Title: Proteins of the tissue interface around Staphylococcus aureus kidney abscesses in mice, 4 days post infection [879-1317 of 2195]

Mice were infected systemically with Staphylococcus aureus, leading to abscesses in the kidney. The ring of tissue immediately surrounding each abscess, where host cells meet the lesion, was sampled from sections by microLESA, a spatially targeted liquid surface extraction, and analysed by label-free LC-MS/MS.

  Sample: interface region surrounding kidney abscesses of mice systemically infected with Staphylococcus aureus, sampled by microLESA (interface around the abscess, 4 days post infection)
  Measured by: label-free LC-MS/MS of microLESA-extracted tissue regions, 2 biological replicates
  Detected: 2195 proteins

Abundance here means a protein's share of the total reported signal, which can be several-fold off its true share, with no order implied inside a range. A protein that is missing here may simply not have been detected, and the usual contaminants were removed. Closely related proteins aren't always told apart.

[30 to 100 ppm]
  Aars1 – Alanine--tRNA ligase, cytoplasmic
  Acad11 – Acyl-CoA dehydrogenase family member 11
  Acat2 – Acetyl-CoA acetyltransferase, cytosolic
  Acly – ATP-citrate synthase
  Acnat1 – Acyl-coenzyme A amino acid N-acyltransferase 1
  Acp6 – Lysophosphatidic acid phosphatase type 6
  Acsl1 – Long-chain-fatty-acid--CoA ligase 1
  Acsm1 – Acyl-coenzyme A synthetase ACSM1, mitochondrial
  Actr1a – Alpha-centractin
  Add3 – Gamma-adducin
  Adh1 – Alcohol dehydrogenase 1
  Adh5 – Alcohol dehydrogenase class-3
  Adrm1 – Proteasomal ubiquitin receptor ADRM1
  Aebp1 – Adipocyte enhancer-binding protein 1
  Agt – Angiotensinogen
  Aimp1 – Aminoacyl tRNA synthase complex-interacting multifunctional protein 1
  Ak1 – Adenylate kinase isoenzyme 1
  Ak4 – Adenylate kinase 4, mitochondrial
  Aldh3a2 – Aldehyde dehydrogenase family 3 member A2
  Aldh5a1 – Succinate-semialdehyde dehydrogenase, mitochondrial
  Aldh8a1 – 2-aminomuconic semialdehyde dehydrogenase
  Anp32b – Acidic leucine-rich nuclear phosphoprotein 32 family member B
  Ap1b1 – AP-1 complex subunit beta-1
  Ap1m1 – AP-1 complex subunit mu-1
  Apmap – Adipocyte plasma membrane-associated protein
  Apool – MICOS complex subunit Mic27
  Arcn1 – Coatomer subunit delta
  Arfip1 – Arfaptin-1
  Arhgef1 – Rho guanine nucleotide exchange factor 1
  Arhgef6 – Rho guanine nucleotide exchange factor 6
  Arl8a – ADP-ribosylation factor-like protein 8A
  Arpc5 – Actin-related protein 2/3 complex subunit 5
  Atp2b1 – Plasma membrane calcium-transporting ATPase 1
  Atp6v0a4 – V-type proton ATPase 116 kDa subunit a 4
  Atp6v1d – V-type proton ATPase subunit D
  Atp6v1h – V-type proton ATPase subunit H
  Bag3 – BAG family molecular chaperone regulator 3
  Bcam – Basal cell adhesion molecule
  Bcap31 – B-cell receptor-associated protein 31
  Bclaf1 – Bcl-2-associated transcription factor 1
  Capn2 – Calpain-2 catalytic subunit
  Capns1 – Calpain small subunit 1
  Cars1 – Cysteine--tRNA ligase, cytoplasmic
  Cbx1 – Chromobox protein homolog 1
  Cd14 – Monocyte differentiation antigen CD14
  Cd177 – CD177 antigen
  Cd74 – H-2 class II histocompatibility antigen gamma chain
  Cda – Cytidine deaminase
  Cdh1 – Cadherin-1
  Ces2c – Acylcarnitine hydrolase
  Chdh – Choline dehydrogenase, mitochondrial
  Chmp5 – Charged multivesicular body protein 5
  Chp1 – Calcineurin B homologous protein 1
  Ckmt1 – Creatine kinase U-type, mitochondrial
  Clip1 – CAP-Gly domain-containing linker protein 1
  Clmn – Calmin
  Clpx – ATP-dependent clpX-like chaperone, mitochondrial
  Cnn3 – Calponin-3
  Cnot9 – CCR4-NOT transcription complex subunit 9
  Col14a1 – Collagen alpha-1(XIV) chain
  Col6a2 – Collagen alpha-2(VI) chain
  Copg1 – Coatomer subunit gamma-1
  Cops3 – COP9 signalosome complex subunit 3
  Copz1 – Coatomer subunit zeta-1
  Coro1c – Coronin-1C
  Cox6c – Cytochrome c oxidase subunit 6C
  Creld2 – Protein disulfide isomerase Creld2
  Crip2 – Cysteine-rich protein 2
  Crk – Adapter molecule crk
  Crocc – Rootletin
  Cryl1 – Lambda-crystallin homolog
  Csde1 – Cold shock domain-containing protein E1
  Csk – Tyrosine-protein kinase CSK
  Csnk2a1 – Casein kinase II subunit alpha
  Ctsl – Procathepsin L
  Cubn – Cubilin
  Cyb5b – Cytochrome b5 type B
  Cyb5r3 – NADH-cytochrome b5 reductase 3
  Cyba – Cytochrome b-245 light chain
  Dbn1 – Drebrin
  Dctn2 – Dynactin subunit 2
  Ddb1 – DNA damage-binding protein 1
  Ddost – Dolichyl-diphosphooligosaccharide--protein glycosyltransferase 48 kDa subunit
  Ddx1 – ATP-dependent RNA helicase DDX1
  Ddx46 – Probable ATP-dependent RNA helicase DDX46
  Dek – Protein DEK
  Dglucy – D-glutamate cyclase, mitochondrial
  Dhrs7 – Dehydrogenase/reductase SDR family member 7
  Dhx9 – ATP-dependent RNA helicase A
  Diaph1 – Protein diaphanous homolog 1
  Dlg1 – Disks large homolog 1
  Dmgdh – Dimethylglycine dehydrogenase, mitochondrial
  Dnajb11 – DnaJ homolog subfamily B member 11
  Dnajc3 – DnaJ homolog subfamily C member 3
  Dnm2 – Dynamin-2
  Dnpep – Aspartyl aminopeptidase
  Dock2 – Dedicator of cytokinesis protein 2
  Dock7 – Dedicator of cytokinesis protein 7
  Dpep1 – Dipeptidase 1
  Dpp4 – Dipeptidyl peptidase 4
  Dr1 – Protein Dr1
  Drg1 – Developmentally-regulated GTP-binding protein 1
  Dync1li1 – Cytoplasmic dynein 1 light intermediate chain 1
  Dync1li2 – Cytoplasmic dynein 1 light intermediate chain 2
  Ech1 – Delta(3,5)-Delta(2,4)-dienoyl-CoA isomerase, mitochondrial
  Edc4 – Enhancer of mRNA-decapping protein 4
  Edf1 – Endothelial differentiation-related factor 1
  Ehd3 – EH domain-containing protein 3
  Eif2a – Eukaryotic translation initiation factor 2A
  Eif2b4 – Translation initiation factor eIF2B subunit delta
  Eif3b – Eukaryotic translation initiation factor 3 subunit B
  Eif3e – Eukaryotic translation initiation factor 3 subunit E
  Eif3l – Eukaryotic translation initiation factor 3 subunit L
  Eif4g2 – Eukaryotic translation initiation factor 4 gamma 2
  Eif4h – Eukaryotic translation initiation factor 4H
  Elane – Neutrophil elastase
  Eps15 – Epidermal growth factor receptor substrate 15
  Eps15l1 – Epidermal growth factor receptor substrate 15-like 1
  Ero1a – ERO1-like protein alpha
  Erp44 – Endoplasmic reticulum resident protein 44
  Esyt1 – Extended synaptotagmin-1
  F2 – Prothrombin
  Faf1 – FAS-associated factor 1
  Faf2 – FAS-associated factor 2
  Fam107b – Protein FAM107B
  Fam98b – Protein FAM98B
  Farp1 – FERM, ARHGEF and pleckstrin domain-containing protein 1
  Farsb – Phenylalanine--tRNA ligase beta subunit
  Fasn – Fatty acid synthase
  Fau – Ubiquitin-like FUBI-ribosomal protein eS30 fusion protein
  Fech – Ferrochelatase, mitochondrial
  Fermt3 – Fermitin family homolog 3
  Fhl1 – Four and a half LIM domains protein 1
  Fip1l1 – Pre-mRNA 3'-end-processing factor FIP1
  Flot1 – Flotillin-1
  Fmnl1 – Formin-like protein 1
  Fmo1 – Flavin-containing monooxygenase 1
  Folh1 – Glutamate carboxypeptidase 2
  Fus – RNA-binding protein FUS
  G3bp1 – Ras GTPase-activating protein-binding protein 1
  Galm – Galactose mutarotase
  Gas2 – Growth arrest-specific protein 2
  Gatd3 – Glutamine amidotransferase-like class 1 domain-containing protein 3, mitochondrial
  Gatm – Glycine amidinotransferase, mitochondrial
  Gclc – Glutamate--cysteine ligase catalytic subunit
  Gdi1 – Rab GDP dissociation inhibitor alpha
  Gga1 – ADP-ribosylation factor-binding protein GGA1
  Glod4 – Glyoxalase domain-containing protein 4
  Glrx – Glutaredoxin-1
  Glrx3 – Glutaredoxin-3
  Glrx5 – Glutaredoxin-related protein 5, mitochondrial
  Glul – Glutamine synthetase
  Glyat – Glycine N-acyltransferase
  Gm973 – Predicted gene 973
  Golgb1 – Golgin B1
  Gorasp2 – Golgi reassembly-stacking protein 2
  Gspt1 – Eukaryotic peptide chain release factor GTP-binding subunit ERF3A
  Gss – Glutathione synthetase
  Gsta3 – Glutathione S-transferase A3
  Gsta4 – Glutathione S-transferase A4
  Gsto1 – Glutathione S-transferase omega-1
  Gtf2f1 – General transcription factor IIF subunit 1
  Hacl1 – 2-hydroxyacyl-CoA lyase 1
  Hadh – Hydroxyacyl-coenzyme A dehydrogenase, mitochondrial
  Hcfc1 – Host cell factor 1
  Hdac1/Hdac2 – Histone deacetylase 1
  Hexb – Beta-hexosaminidase subunit beta
  Hmgcl – Hydroxymethylglutaryl-CoA lyase, mitochondrial
  Hmgcs2 – Hydroxymethylglutaryl-CoA synthase, mitochondrial
  Hnrnpr – Heterogeneous nuclear ribonucleoprotein Q
  Hnrnpul2 – Heterogeneous nuclear ribonucleoprotein U-like protein 2
  Hprt1 – Hypoxanthine-guanine phosphoribosyltransferase
  Hsd17b11 – Estradiol 17-beta-dehydrogenase 11
  Hsd3b4 – NADPH-dependent 3-keto-steroid reductase Hsd3b4
  Hsdl2 – Hydroxysteroid dehydrogenase-like protein 2
  Hspa4l – Heat shock 70 kDa protein 4L
  Idh3b – Isocitrate dehydrogenase
  Igbp1 – Immunoglobulin-binding protein 1
  Igtp – Immunity-related GTPase family M protein 3
  Ilf2 – Interleukin enhancer-binding factor 2
  Ilk – Scaffold protein ILK
  Impa1 – Inositol monophosphatase 1
  Iqgap2 – Ras GTPase-activating-like protein IQGAP2
  Irgm1 – Immunity-related GTPase family M protein 1
  Isoc1 – Isochorismatase domain-containing protein 1
  Itga1 – Integrin alpha-1
  Jpt2 – Jupiter microtubule associated homolog 2
  Kank2 – KN motif and ankyrin repeat domain-containing protein 2
  Klk1 – Kallikrein-1
  Krt19 – Keratin, type I cytoskeletal 19
  Krt20 – Keratin, type I cytoskeletal 20
  Lactb2 – Endoribonuclease LACTB2
  Lama5 – Laminin subunit alpha-5
  Lamb2 – Laminin subunit beta-2
  Lamtor1 – Ragulator complex protein LAMTOR1
  Letm1 – Mitochondrial proton/calcium exchanger protein
  Lgmn – Legumain
  Lman2 – Vesicular integral-membrane protein VIP36
  Lpp – Lipoma-preferred partner homolog
  Lrg1 – Leucine-rich HEV glycoprotein
  Lrp1 – Prolow-density lipoprotein receptor-related protein 1
  Lrrc59 – Leucine-rich repeat-containing protein 59
  Lrrfip2 – Leucine-rich repeat flightless-interacting protein 2
  Luc7l – Putative RNA-binding protein Luc7-like 1
  M6pr – Cation-dependent mannose-6-phosphate receptor
  Manf – Mesencephalic astrocyte-derived neurotrophic factor
  Map2k2 – Dual specificity mitogen-activated protein kinase kinase 2
  Mars1 – Methionine--tRNA ligase, cytoplasmic
  Mat2a – S-adenosylmethionine synthase isoform type-2
  Mbnl1 – Muscleblind-like protein 1
  Mccc1 – Methylcrotonoyl-CoA carboxylase subunit alpha, mitochondrial
  Mccc2 – Methylcrotonoyl-CoA carboxylase beta chain, mitochondrial
  Mcm6 – DNA replication licensing factor MCM6
  Mme – Neprilysin
  Mob1a/Mob1b – MOB kinase activator 1A
  Mpp1 – 55 kDa erythrocyte membrane protein
  Mprip – Myosin phosphatase Rho-interacting protein
  Mrpl12 – Large ribosomal subunit protein bL12m
  Mtdh – Protein LYRIC
  Mydgf – Myeloid-derived growth factor
  Myh10 – Myosin-10
  Myl10 – Myosin, light chain 10, regulatory
  Myo1c – Unconventional myosin-Ic
  Naa50 – N-alpha-acetyltransferase 50
  Nans – N-acetylneuraminate-9-phosphate synthase
  Nars1 – Asparagine--tRNA ligase, cytoplasmic
  Ncf2 – Neutrophil cytosol factor 2
  Ncf4 – Neutrophil cytosol factor 4
  Ncor1 – Nuclear receptor corepressor 1
  Ndrg2 – Protein NDRG2
  Ndufaf2 – NADH dehydrogenase [ubiquinone] 1 alpha subcomplex assembly factor 2
  Ndufb4 – NADH dehydrogenase [ubiquinone] 1 beta subcomplex subunit 4
  Ndufs3 – NADH dehydrogenase [ubiquinone] iron-sulfur protein 3, mitochondrial
  Ndufs6 – NADH dehydrogenase [ubiquinone] iron-sulfur protein 6, mitochondrial
  Ndufv1 – NADH dehydrogenase [ubiquinone] flavoprotein 1, mitochondrial
  Niban1 – Protein Niban 1
  Nit2 – Omega-amidase NIT2
  Nomo1 – BOS complex subunit NOMO1
  Nop2 – 28S rRNA (cytosine-C(5))-methyltransferase
  Nop56 – Nucleolar protein 56
  Nop58 – Nucleolar protein 58
  Npepl1 – Probable aminopeptidase NPEPL1
  Npepps – Puromycin-sensitive aminopeptidase
  Nrdc – Nardilysin
  Nup153 – Nuclear pore complex protein Nup153
  Oplah – 5-oxoprolinase
  Osbp – Oxysterol-binding protein 1
  Ostf1 – Osteoclast-stimulating factor 1
  Oxsr1 – Serine/threonine-protein kinase OSR1
  P4ha1 – Prolyl 4-hydroxylase subunit alpha-1
  Paics – Bifunctional phosphoribosylaminoimidazole carboxylase/phosphoribosylaminoimidazole succinocarboxamide synthetase
  Palld – Palladin
  Palm – Paralemmin-1
  Papss2 – Bifunctional 3'-phosphoadenosine 5'-phosphosulfate synthase 2
  Pcca – Propionyl-CoA carboxylase alpha chain, mitochondrial
  Pcyt1a – Choline-phosphate cytidylyltransferase A
  Pdha1 – Pyruvate dehydrogenase E1 component subunit alpha, somatic form, mitochondrial
  Pea15 – Astrocytic phosphoprotein PEA-15
  Pfdn2 – Prefoldin subunit 2
  Pfdn4 – Prefoldin subunit 4
  Pfkl – ATP-dependent 6-phosphofructokinase, liver type
  Pfkp – ATP-dependent 6-phosphofructokinase, platelet type
  pflB – Formate acetyltransferase from Staphylococcus aureus
  Pgls – 6-phosphogluconolactonase
  Phactr4 – Phosphatase and actin regulator 4
  Phb2 – Prohibitin-2
  Pin1 – Peptidyl-prolyl cis-trans isomerase NIMA-interacting 1
  Pklr – Pyruvate kinase PKLR
  Plaa – Phospholipase A-2-activating protein
  Plekho2 – Pleckstrin homology domain-containing family O member 2
  Pls1 – Plastin-1
  Plvap – Plasmalemma vesicle-associated protein
  Pnkp – Bifunctional polynucleotide phosphatase/kinase
  Polr2a – DNA-directed RNA polymerase II subunit RPB1
  Ppa1 – Inorganic pyrophosphatase
  Ppm1g – Protein phosphatase 1G
  Ppp1r21 – Protein phosphatase 1 regulatory subunit 21
  Ppp2r5a – Serine/threonine-protein phosphatase 2A 56 kDa regulatory subunit alpha isoform
  Ppt1 – Palmitoyl-protein thioesterase 1
  Pram1 – PML-RARA-regulated adapter molecule 1
  Prkaa1 – 5'-AMP-activated protein kinase catalytic subunit alpha-1
  Prkar1a – cAMP-dependent protein kinase type I-alpha regulatory subunit
  Psma3 – Proteasome subunit alpha type-3
  Psma6 – Proteasome subunit alpha type-6
  Psmb1 – Proteasome subunit beta type-1
  Psmb4 – Proteasome subunit beta type-4
  Psmb6 – Proteasome subunit beta type-6
  Psmb8 – Proteasome subunit beta type-8
  Psmc4 – 26S proteasome regulatory subunit 6B
  Psmc6 – 26S proteasome regulatory subunit 10B
  Psmd14 – 26S proteasome non-ATPase regulatory subunit 14
  Psmd9 – 26S proteasome non-ATPase regulatory subunit 9
  Psme3 – Proteasome activator complex subunit 3
  Pter – N-acetyltaurine hydrolase
  Ptprc – Receptor-type tyrosine-protein phosphatase C
  Pygb – Glycogen phosphorylase, brain form
  Pyhin1 – Pyrin and HIN domain-containing protein 1
  Q91V76 – Ester hydrolase C11orf54 homolog
  Q9D937 – Uncharacterized protein C11orf98 homolog
  Rab11fip3 – Rab11 family-interacting protein 3
  Rab8a – Ras-related protein Rab-8A
  Rab8b – Ras-related protein Rab-8B
  Rabac1 – Prenylated Rab acceptor protein 1
  Rad23b – UV excision repair protein RAD23 homolog B
  Rai14 – Ankycorbin
  Ranbp3 – Ran-binding protein 3
  Rap1b – Ras-related protein Rap-1b
  Rbm14 – RNA-binding protein 14
  Rbmxl1/Rbmx – RNA binding motif protein, X-linked-like-1
  Rbpms – RNA-binding protein with multiple splicing
  Rcc1 – Regulator of chromosome condensation
  Rcn1 – Reticulocalbin-1
  Rcn3 – Reticulocalbin-3
  Rcsd1 – CapZ-interacting protein
  Rexo2 – Oligoribonuclease, mitochondrial
  Rhog – Rho-related GTP-binding protein RhoG
  Rnf20 – E3 ubiquitin-protein ligase BRE1A
  Rnps1 – RNA-binding protein with serine-rich domain 1
  Rpl10 – Large ribosomal subunit protein uL16
  Rpl19 – Large ribosomal subunit protein eL19
  Rpl29 – Large ribosomal subunit protein eL29
  Rpl35a – Large ribosomal subunit protein eL33
  Rprd1b – Regulation of nuclear pre-mRNA domain-containing protein 1B
  Rps15a – Small ribosomal subunit protein uS8
  Rps24 – Small ribosomal subunit protein eS24
  Rsu1 – Ras suppressor protein 1
  Rtcb – RNA-splicing ligase RtcB homolog
  Rtn4 – Reticulon-4
  RTRAF – RNA transcription, translation and transport factor protein
  Ruvbl1 – RuvB-like 1
  S100a6 – Protein S100-A6
  Saa3 – Serum amyloid A-3 protein
  Sacm1l – Phosphatidylinositol-3-phosphatase SAC1
  Sae1 – SUMO-activating enzyme subunit 1
  Safb – Scaffold attachment factor B1
  Sars1 – Serine--tRNA ligase, cytoplasmic
  Sart1 – U4/U6.U5 tri-snRNP-associated protein 1
  Scrn2 – Secernin-2
  Sdf2l1 – Stromal cell-derived factor 2-like protein 1
  Sdhb – Succinate dehydrogenase [ubiquinone] iron-sulfur subunit, mitochondrial
  Sec23ip – SEC23-interacting protein
  Sec24c – SEC24 homolog C, COPII coat complex component
  Sec31a – Protein transport protein Sec31A
  Sec62 – Translocation protein SEC62
  Serpina1c/Serpina1a – Alpha-1-antitrypsin 1-3
  Serpina1e – Alpha-1-antitrypsin 1-5
  Serpinc1 – Antithrombin-III
  Serping1 – Plasma protease C1 inhibitor
  Sf3a3 – Splicing factor 3A subunit 3
  Sfxn3 – Sideroflexin-3
  Sh3kbp1 – SH3 domain-containing kinase-binding protein 1
  Shtn1 – Shootin-1
  Sirt2 – NAD-dependent protein deacetylase sirtuin-2
  Slc16a1 – Monocarboxylate transporter 1
  Slc25a13 – Electrogenic aspartate/glutamate antiporter SLC25A13, mitochondrial
  Slc25a20 – Mitochondrial carnitine/acylcarnitine carrier protein
  Slc27a2 – Long-chain fatty acid transport protein 2
  Slc39a7 – Zinc transporter SLC39A7
  Slc3a2 – Amino acid transporter heavy chain SLC3A2
  Smad2 – Mothers against decapentaplegic homolog 2
  Smap – Small acidic protein
  Smc1a – Structural maintenance of chromosomes protein 1A
  Smc2 – Structural maintenance of chromosomes protein 2
  Sncg – Gamma-synuclein
  Snrnp200 – U5 small nuclear ribonucleoprotein 200 kDa helicase
  Snrpa – U1 small nuclear ribonucleoprotein A
  Snrpa1 – U2 small nuclear ribonucleoprotein A'
  Snu13 – NHP2-like protein 1
  Snx4 – Sorting nexin-4
  Sod1 – Superoxide dismutase [Cu-Zn]
  Sorbs2 – Sorbin and SH3 domain-containing protein 2
  Spr – Sepiapterin reductase
  Spta1 – Spectrin alpha chain, erythrocytic 1
  Sqor – Sulfide:quinone oxidoreductase, mitochondrial
  Sri – Sorcin
  Srp68 – Signal recognition particle subunit SRP68
  Srp72 – Signal recognition particle subunit SRP72
  Srprb – Signal recognition particle receptor subunit beta
  Srrt – Serrate RNA effector molecule homolog
  Srsf2 – Serine/arginine-rich splicing factor 2
  Ssr1 – Translocon-associated protein subunit alpha
  Ssr3 – Translocon-associated protein subunit gamma
  Ssr4 – Translocon-associated protein subunit delta
  Stfa2 – Stefin-2
  Stk24 – Serine/threonine-protein kinase 24
  Stoml2 – Stomatin-like protein 2, mitochondrial
  Strn – Striatin
  Stxbp2 – Syntaxin-binding protein 2
  Sucla2 – Succinate--CoA ligase [ADP-forming] subunit beta, mitochondrial
  Suclg1 – Succinate--CoA ligase [ADP/GDP-forming] subunit alpha, mitochondrial
  Sumo3 – Small ubiquitin-related modifier 3
  Supt16h – FACT complex subunit SPT16
  Svil – Supervillin
  Syne1 – Nesprin-1
  Tap1 – Antigen peptide transporter 1
  Tars1 – Threonine--tRNA ligase 1, cytoplasmic
  Tcof1 – Treacle protein
  Tgtp2/Tgtp1 – T-cell-specific guanine nucleotide triphosphate-binding protein 2
  Thop1 – Thimet oligopeptidase
  Timm8b – Mitochondrial import inner membrane translocase subunit Tim8 B
  Tln2 – Talin-2
  Tma7 – Translation machinery-associated protein 7
  Tmed10 – Transmembrane emp24 domain-containing protein 10
  Tmod3 – Tropomodulin-3
  Tmx1 – Thioredoxin-related transmembrane protein 1
  Tnc – Tenascin
  Tnks1bp1 – 182 kDa tankyrase-1-binding protein
  Tomm34 – Mitochondrial import receptor subunit TOM34
  Tpp2 – Tripeptidyl-peptidase 2
  Tst – Thiosulfate sulfurtransferase
  Ttr – Transthyretin
  Tubb2a/Tubb2b – Tubulin beta-2A chain
  Tubb6 – Tubulin beta-6 chain
  Txndc5 – Thioredoxin domain-containing protein 5
  Txnl1 – Thioredoxin-like protein 1
  Txnrd1 – Thioredoxin reductase 1, cytoplasmic
  Uba2 – SUMO-activating enzyme subunit 2
  Ubap2l – Ubiquitin-associated protein 2-like
  Ube2m – NEDD8-conjugating enzyme Ubc12
  Ubtf – Nucleolar transcription factor 1
  Ufm1 – Ubiquitin-fold modifier 1
  Uggt1 – UDP-glucose:glycoprotein glucosyltransferase 1
  Umod – Uromodulin
  Uqcr10 – Cytochrome b-c1 complex subunit 9
  Usp15 – Ubiquitin carboxyl-terminal hydrolase 15
  Utrn – Utrophin
  Vapa – Vesicle-associated membrane protein-associated protein A
  Vps26a – Vacuolar protein sorting-associated protein 26A
  Vps26b – Vacuolar protein sorting-associated protein 26B
  Vwa8 – von Willebrand factor A domain-containing protein 8
  Was – Actin nucleation-promoting factor WAS
  Wasf2 – Actin-binding protein WASF2
  Xdh – Xanthine dehydrogenase/oxidase
  Xpnpep1 – Xaa-Pro aminopeptidase 1
  Xpo1 – Exportin-1
  Yars1 – Tyrosine--tRNA ligase, cytoplasmic
  Ythdf3 – YTH domain-containing family protein 3
  Zbp1 – Z-DNA-binding protein 1
  Znf207 – BUB3-interacting and GLEBS motif-containing protein ZNF207